Title: Effect of MEK inhibition on phosphosites in mouse Ba/F3 cells expressing JAK2 V617F [1-189 of 756]

Ba/F3 mouse pro-B cells driven by the oncogenic JAK2 V617F mutant were treated with a MEK inhibitor or with DMSO vehicle. MEK1/2 phosphorylate and activate ERK1/2, a major pathway downstream of JAK2 that the study links to persistence of JAK2-mutant cells. Phosphopeptides were enriched before mass spectrometry.

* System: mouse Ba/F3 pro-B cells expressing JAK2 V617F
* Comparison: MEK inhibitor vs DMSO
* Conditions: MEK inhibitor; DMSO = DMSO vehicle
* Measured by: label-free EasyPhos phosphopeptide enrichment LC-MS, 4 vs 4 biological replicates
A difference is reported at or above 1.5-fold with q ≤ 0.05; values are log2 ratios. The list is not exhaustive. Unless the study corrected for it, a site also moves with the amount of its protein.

Of 8214 phosphorylation sites tested, 289 were higher and 467 lower in “MEK inhibitor” than in “DMSO”.

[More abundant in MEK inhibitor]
* Slk S348, STE20-like serine/threonine-protein kinase [O54988] — +6.2
* Araf S255, Serine/threonine-protein kinase A-Raf [P04627] — +4.5
* Lima1 S372, LIM domain and actin-binding protein 1 [Q9ERG0] — +4.3
* Stard3nl S214, STARD3 N-terminal-like protein [Q9DCI3] — +4.0
* Stard3nl S218, STARD3 N-terminal-like protein [Q9DCI3] — +3.9
* Zc3hc1 S334, Zinc finger C3HC-type protein 1 [Q80YV2] — +3.4
* Prdm2 S440 and/or S441 and/or S454, PR domain zinc finger protein 2 [A2A7B5] — +3.4
* Nop56 S462, Nucleolar protein 56 [Q9D6Z1] — +3.0
* Add1 S366, Alpha-adducin [Q9QYC0] — +3.0
* Map3k7 S375, Mitogen-activated protein kinase kinase kinase 7 [Q62073] — +2.8
* Atrx S1926, Transcriptional regulator ATRX [Q61687] — +2.5
* Ube2o S510, (E3-independent) E2 ubiquitin-conjugating enzyme UBE2O [Q6ZPJ3] — +2.5
* Rbbp6 S1535, E3 ubiquitin-protein ligase RBBP6 [P97868] — +2.4
* Plekhg3 S762, Pleckstrin homology domain-containing family G member 3 [Q4VAC9] — +2.3
* Stim2 S523, Stromal interaction molecule 2 [P83093] — +2.2
* Rplp2 S105, Large ribosomal subunit protein P2 [P99027] — +2.2
* Mcm2 S11, DNA replication licensing factor MCM2 [P97310] — +2.2
* Plekhg3 S759, Pleckstrin homology domain-containing family G member 3 [Q4VAC9] — +2.1
* Cep152 S1592, Centrosomal protein of 152 kDa [A2AUM9] — +2.1
* Gata2 S182, Endothelial transcription factor GATA-2 [O09100] — +2.1
* Map7d1 S370, MAP7 domain-containing protein 1 [A2AJI0] — +2.0
* Cep170 S922, Centrosomal protein of 170 kDa [Q6A065] — +2.0
* Cep170 S925, Centrosomal protein of 170 kDa [Q6A065] — +2.0
* Ctps1 S571, CTP synthase 1 [P70698] — +1.9
* Eme1 S84, Structure-specific endonuclease subunit EME1 [Q8BJW7] — +1.9
* Zc3h13 S324, Zinc finger CCCH domain-containing protein 13 [E9Q784] — +1.9
* Hnrnpu S247, Heterogeneous nuclear ribonucleoprotein U [Q8VEK3] — +1.8
* Irf2bp2 S440, Interferon regulatory factor 2-binding protein 2 [E9Q1P8] — +1.8
* Thoc2 S1219, THO complex subunit 2 [B1AZI6] — +1.8
* Psen1 T370, Presenilin-1 [P49769] — +1.8
* Gramd1a S269, Protein Aster-A [Q8VEF1] — +1.7
* Srrm2 S1416, Serine/arginine repetitive matrix protein 2 [Q8BTI8] — +1.7
* Ibtk S1019, Inhibitor of Bruton tyrosine kinase [Q6ZPR6] — +1.7
* Ibtk S1022, Inhibitor of Bruton tyrosine kinase [Q6ZPR6] — +1.7
* Iqce S387, IQ domain-containing protein E [Q6PCQ0] — +1.7
* Kat2b S9, Histone acetyltransferase KAT2B [Q9JHD1] — +1.7
* Chd1 S1094 and/or S1096, Chromodomain-helicase-DNA-binding protein 1 [P40201] — +1.7
* Ppp2r5a S41, Serine/threonine-protein phosphatase 2A 56 kDa regulatory subunit alpha isoform [Q6PD03] — +1.7
* Yeats2 S472, YEATS domain-containing protein 2 [Q3TUF7] — +1.6
* Srrm2 S1610, Serine/arginine repetitive matrix protein 2 [Q8BTI8] — +1.6
* Yeats2 S464, YEATS domain-containing protein 2 [Q3TUF7] — +1.6
* Afg3l1 S91, Mitochondrial inner membrane m-AAA protease component AFG3L1 [Q920A7] — +1.6
* Srrm1 S723, Serine/arginine repetitive matrix protein 1 [Q52KI8] — +1.5
* Srrm1 S779, Serine/arginine repetitive matrix protein 1 [Q52KI8] — +1.5
* Srek1 S465 and/or T468, Splicing regulatory glutamine/lysine-rich protein 1 [Q8BZX4] — +1.5
* Atrx S766, Transcriptional regulator ATRX [Q61687] — +1.5
* Npm1 S225, Nucleophosmin [Q61937] — +1.5

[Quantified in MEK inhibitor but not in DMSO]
* Dhx8 S252 and/or S254, ATP-dependent RNA helicase DHX8 [A2A4P0] — 4/4 replicates
* Dhx8 S250, ATP-dependent RNA helicase DHX8 [A2A4P0] — 4/4 replicates
* Csf2rb S565, Cytokine receptor common subunit beta [P26955] — 4/4 replicates
* Znf451 S1032, E3 SUMO-protein ligase ZNF451 [Q8C0P7] — 4/4 replicates
* Dkc1 S508, H/ACA ribonucleoprotein complex subunit DKC1 [Q9ESX5] — 4/4 replicates
* Caskin2 S696, Caskin-2 [Q8VHK1] — 4/4 replicates
* Caskin2 S699, Caskin-2 [Q8VHK1] — 4/4 replicates
* Ptma S10, Prothymosin alpha [P26350] — 4/4 replicates
* Cep170 S920, Centrosomal protein of 170 kDa [Q6A065] — 4/4 replicates
* Atm S1987, Serine-protein kinase ATM [Q62388] — 4/4 replicates
* Rrp8 S105, Ribosomal RNA-processing protein 8 [Q9DB85] — 4/4 replicates
* Myh9 S1713, Myosin-9 [Q8VDD5] — 4/4 replicates
* Spata31e3 S993, Gene model 906, (NCBI) [Q3V0M1] — 4/4 replicates
* Rnf113a2 T330, Ring finger protein 113A2 [Q14B01] — 4/4 replicates
* Tmem245 S16, Transmembrane protein 245 [B1AZA5] — 4/4 replicates
* Samsn1 S346, SAM domain-containing protein SAMSN-1 [P57725] — 4/4 replicates
* Bmp2k S702, BMP-2-inducible protein kinase [Q91Z96] — 4/4 replicates
* Prrc2a S1104, Protein PRRC2A [Q7TSC1] — 4/4 replicates
* Znf687 T432, Zinc finger protein 687 [Q9D2D7] — 4/4 replicates
* Chd3 S1657, Chromodomain helicase DNA binding protein 3 [B1AR17] — 4/4 replicates
* Chd3 S1653, Chromodomain helicase DNA binding protein 3 [B1AR17] — 4/4 replicates
* Ftl1 S169, Ferritin light chain 1 [P29391] — 4/4 replicates
* Pcyt1a S322, Choline-phosphate cytidylyltransferase A [P49586] — 4/4 replicates
* Yeats2 T468, YEATS domain-containing protein 2 [Q3TUF7] — 4/4 replicates
* Prcc S157, Papillary Renal Cell carcinoma (Translocation-associated) [Q9EQC8] — 4/4 replicates
* Cluap1 S409, Clusterin-associated protein 1 [Q8R3P7] — 4/4 replicates
* Stau2 S489, Double-stranded RNA-binding protein Staufen homolog 2 [Q8CJ67] — 4/4 replicates
* Tcp11l2 S55, T-complex protein 11-like protein 2 [Q8K1H7] — 4/4 replicates
* Fryl S1958, FRY like transcription coactivator [F8VQ05] — 4/4 replicates
* Pacsin2 S375, Protein kinase C and casein kinase substrate in neurons protein 2 [Q9WVE8] — 4/4 replicates
* Spen S2142, Msx2-interacting protein [Q62504] — 4/4 replicates
* Abcc1 S912, Multidrug resistance-associated protein 1 [O35379] — 4/4 replicates
* Med1 S1225, Mediator of RNA polymerase II transcription subunit 1 [Q925J9] — 4/4 replicates
* Ercc4 S520, DNA repair endonuclease XPF [Q9QZD4] — 4/4 replicates
* Srcap S553, Snf2-related CREBBP activator protein [E9Q9V7] — 4/4 replicates
* Zmynd8 S734, Zinc finger, MYND-type containing 8 [Q3UH28] — 4/4 replicates
* Ppip5k1 S939, Inositol hexakisphosphate and diphosphoinositol-pentakisphosphate kinase 1 [A2ARP1] — 4/4 replicates
* Fam53b S269, Protein FAM53B [Q8BGR5] — 4/4 replicates
* Eri1 S30, 3'-5' exoribonuclease 1 [Q7TMF2] — 4/4 replicates
* Msn S407, Moesin [P26041] — 4/4 replicates
* Cpsf7 T203, Cleavage and polyadenylation specificity factor subunit 7 [Q8BTV2] — 4/4 replicates
* Hmgxb4 S495 and/or S505, High mobility group protein 2-like 1 [Q80Y32] — 4/4 replicates
* Tdp1 S310, Tyrosyl-DNA phosphodiesterase 1 [Q8BJ37] — 4/4 replicates
* Ripor1 S326, Rho family-interacting cell polarization regulator 1 [Q68FE6] — 4/4 replicates
* Pex14 S282, Peroxisomal membrane protein PEX14 [Q9R0A0] — 4/4 replicates
* Snx29 S815, Sorting nexin-29 [Q9D3S3] — 4/4 replicates
* Znf800 S318, Zinc finger protein 800 [Q0VEE6] — 4/4 replicates

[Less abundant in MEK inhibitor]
* Rasgrp2 S563, RAS guanyl-releasing protein 2 [Q9QUG9] — -4.9
* Chlsn S180, Cholesin [Q9CXL3] — -3.8
* Cmtr1 T29, Cap-specific mRNA (nucleoside-2'-O-)-methyltransferase 1 [Q9DBC3] — -3.6
* Nfatc1 S241, Nuclear factor of activated T-cells, cytoplasmic 1 [O88942] — -3.4
* Mettl3 S30, N(6)-adenosine-methyltransferase catalytic subunit METTL3 [Q8C3P7] — -3.2
* Acin1 S206 and/or S207, Apoptotic chromatin condensation inducer in the nucleus [Q9JIX8] — -3.1
* Tpr S2223, Nucleoprotein TPR [F6ZDS4] — -3.0
* Spc24 S181, Kinetochore protein Spc24 [Q9D083] — -2.9
* Rasgrp2 S565, RAS guanyl-releasing protein 2 [Q9QUG9] — -2.9
* Mideas T696, Mitotic deacetylase associated SANT domain protein [E9Q2I4] — -2.8
* Q922M7 T197, Ashwin — -2.8
* Slc16a1 S482, Monocarboxylate transporter 1 [P53986] — -2.8
* Eif4g3 S436, Eukaryotic translation initiation factor 4 gamma 3 [Q80XI3] — -2.8
* Mideas T707, Mitotic deacetylase associated SANT domain protein [E9Q2I4] — -2.7
* Pikfyve S20, 1-phosphatidylinositol 3-phosphate 5-kinase [Q9Z1T6] — -2.7
* Rad18 S99, E3 ubiquitin-protein ligase RAD18 [Q9QXK2] — -2.6
* Rad18 S103, E3 ubiquitin-protein ligase RAD18 [Q9QXK2] — -2.6
* Rhbdf2 S295, Inactive rhomboid protein 2 [Q80WQ6] — -2.5
* Dync1li1 T513, Cytoplasmic dynein 1 light intermediate chain 1 [Q8R1Q8] — -2.5
* Rhbdf2 S298, Inactive rhomboid protein 2 [Q80WQ6] — -2.5
* Zdhhc5 S425, Palmitoyltransferase ZDHHC5 [Q8VDZ4] — -2.4
* Wdr33 S1204, pre-mRNA 3' end processing protein WDR33 [Q8K4P0] — -2.4
* Rhbdf2 S293, Inactive rhomboid protein 2 [Q80WQ6] — -2.4
* Rps6kb2 S423, Ribosomal protein S6 kinase beta-2 [Q9Z1M4] — -2.3
* Gga3 S567, ADP-ribosylation factor-binding protein GGA3 [Q8BMI3] — -2.3
* Ctnnd1 S352, Catenin delta-1 [P30999] — -2.3
* Pcif1 T150, mRNA (2'-O-methyladenosine-N(6)-)-methyltransferase [P59114] — -2.3
* Pcm1 S1498, Pericentriolar material 1 protein [Q9R0L6] — -2.3
* Gpbp1l1 S76, Vasculin-like protein 1 [Q6NZP2] — -2.2
* Tp53bp1 S1216, TP53-binding protein 1 [P70399] — -2.2
* Tp53bp1 S1213, TP53-binding protein 1 [P70399] — -2.2
* Mapk14 T180 and/or Y182, Mitogen-activated protein kinase 14 [P47811] — -2.2
* Prrc2c S1051, Protein PRRC2C [Q3TLH4] — -2.2
* Rps6ka1 S352, Ribosomal protein S6 kinase alpha-1 [P18653] — -2.1
* Zdhhc5 S427, Palmitoyltransferase ZDHHC5 [Q8VDZ4] — -2.1
* Sh3rf1 S741, E3 ubiquitin-protein ligase SH3RF1 [Q69ZI1] — -2.1
* Gga3 S559, ADP-ribosylation factor-binding protein GGA3 [Q8BMI3] — -2.1
* Rtn4 S165, Reticulon-4 [Q99P72] — -2.1
* Sh3rf1 T747, E3 ubiquitin-protein ligase SH3RF1 [Q69ZI1] — -2.1
* Zdhhc5 S428, Palmitoyltransferase ZDHHC5 [Q8VDZ4] — -2.0
* Ankrd11 S1799, Ankyrin repeat domain-containing protein 11 [E9Q4F7] — -2.0
* Ptpn12 S734, Tyrosine-protein phosphatase non-receptor type 12 [P35831] — -2.0
* Etv6 T165, Transcription factor ETV6 [P97360] — -2.0
* Nfatc2 S759 and/or S761, Nuclear factor of activated T-cells, cytoplasmic 2 [Q60591] — -2.0
* Setd2 S633, Histone-lysine N-methyltransferase SETD2 [E9Q5F9] — -2.0
* Stambp S2, STAM-binding protein [Q9CQ26] — -2.0
* Lrrfip1 S284, Leucine-rich repeat flightless-interacting protein 1 [Q3UZ39] — -2.0

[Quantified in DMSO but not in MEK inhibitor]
* Cmip S349, C-Maf-inducing protein [Q9D486] — 4/4 replicates
* Senp6 S355 and/or S356, Sentrin-specific protease 6 [Q6P7W0] — 4/4 replicates
* Bcl7c S122, B-cell CLL/lymphoma 7 protein family member C [O08664] — 4/4 replicates
* Bcl7c T128, B-cell CLL/lymphoma 7 protein family member C [O08664] — 4/4 replicates
* Pimreg S128, Protein PIMREG [Q8BFY7] — 4/4 replicates
* Kdm2a S718, Lysine-specific demethylase 2A [P59997] — 4/4 replicates
* Cic S2275, Protein capicua homolog [Q924A2] — 4/4 replicates
* Lemd2 S505, LEM domain-containing protein 2 [Q6DVA0] — 4/4 replicates
* Kdm2a S731, Lysine-specific demethylase 2A [P59997] — 4/4 replicates
* Ripor1 S743, Rho family-interacting cell polarization regulator 1 [Q68FE6] — 4/4 replicates
* Stk11ip S388, Serine/threonine-protein kinase 11-interacting protein [Q3TAA7] — 4/4 replicates
* Gpatch3 S61, G patch domain-containing protein 3 [Q8BIY1] — 4/4 replicates
* Dyrk1a Y321, Dual specificity tyrosine-phosphorylation-regulated kinase 1A [Q61214] — 4/4 replicates
* Arhgef7 S673, Rho guanine nucleotide exchange factor 7 [Q9ES28] — 4/4 replicates
* Skap2 S8, Src kinase-associated phosphoprotein 2 [Q3UND0] — 4/4 replicates
* Arhgef40 S1478, Rho guanine nucleotide exchange factor 40 [Q3UPH7] — 4/4 replicates
* Map4 S785, Microtubule-associated protein 4 [P27546] — 4/4 replicates
* Baz1a S1352, Bromodomain adjacent to zinc finger domain protein 1A [O88379] — 4/4 replicates
* Itgav S1042, Integrin alpha-V [P43406] — 4/4 replicates
* Rsl1d1 T399, Ribosomal L1 domain-containing protein 1 [Q8BVY0] — 4/4 replicates
* Brd9 S570, Bromodomain-containing protein 9 [Q3UQU0] — 4/4 replicates
* Srek1ip1 S96, Protein SREK1IP1 [Q4V9W2] — 4/4 replicates
* Dcaf5 S531, DDB1- and CUL4-associated factor 5 [Q80T85] — 4/4 replicates
* Dcaf5 S533, DDB1- and CUL4-associated factor 5 [Q80T85] — 4/4 replicates
* Fkbp15 S300, FK506-binding protein 15 [Q6P9Q6] — 4/4 replicates
* Mapk1 T183 and/or Y185, Mitogen-activated protein kinase 1 [P63085] — 4/4 replicates
* Amer1 S753, APC membrane recruitment protein 1 [Q7TS75] — 4/4 replicates
* Tcf20 S612, Transcription factor 20 [Q9EPQ8] — 4/4 replicates
* Ap4e1 S853 and/or S857, AP-4 complex subunit epsilon-1 [Q80V94] — 4/4 replicates
* Serbp1 S329, SERPINE1 mRNA-binding protein 1 [Q9CY58] — 4/4 replicates
* Gemin5 S48, Gem-associated protein 5 [Q8BX17] — 4/4 replicates
* Setd1a T1174, Histone-lysine N-methyltransferase SETD1A [E9PYH6] — 4/4 replicates
* Dcaf5 S528, DDB1- and CUL4-associated factor 5 [Q80T85] — 4/4 replicates
* Trip12 S1063, E3 ubiquitin-protein ligase TRIP12 [G5E870] — 4/4 replicates
* Cybc1 S170, Cytochrome b-245 chaperone 1 [Q3TYS2] — 4/4 replicates
* Aak1 S674, AP2-associated protein kinase 1 [Q3UHJ0] — 4/4 replicates
* Ccnl1 S451, Cyclin-L1 [Q52KE7] — 4/4 replicates
* Spag5 S229, Sperm-associated antigen 5 [Q7TME2] — 4/4 replicates
* Grb7 S75, Growth factor receptor-bound protein 7 [Q03160] — 4/4 replicates
* Trappc12 S338, Trafficking protein particle complex subunit 12 [Q8K2L8] — 4/4 replicates
* Hnrnpu S2, Heterogeneous nuclear ribonucleoprotein U [Q8VEK3] — 4/4 replicates
* Cdyl S211, Chromodomain Y-like protein [Q9WTK2] — 4/4 replicates
* Arhgap21 S1729, Rho GTPase-activating protein 21 [Q6DFV3] — 4/4 replicates
* Szt2 S1650, KICSTOR complex protein SZT2 [A2A9C3] — 4/4 replicates
* Tbc1d22a S166, TBC1 domain family member 22A [Q8R5A6] — 4/4 replicates
* Tbc1d10b S693, TBC1 domain family member 10B [Q8BHL3] — 4/4 replicates
* Orc1 S255 and/or S258, Origin recognition complex subunit 1 [Q9Z1N2] — 4/4 replicates
* Mideas S988, Mitotic deacetylase associated SANT domain protein [E9Q2I4] — 4/4 replicates

Capicua S2275, a site on an ERK-regulated transcriptional repressor, was detected only in vehicle-treated cells, and Slc9a1 S701 and Rps6kb2 S423 are lower, consistent with reduced ERK and RSK activity. Araf S255 rises about 22-fold. Cells treated with the other kinase inhibitors share part of this change, so some of it may be a general response to kinase inhibition rather than MEK-specific.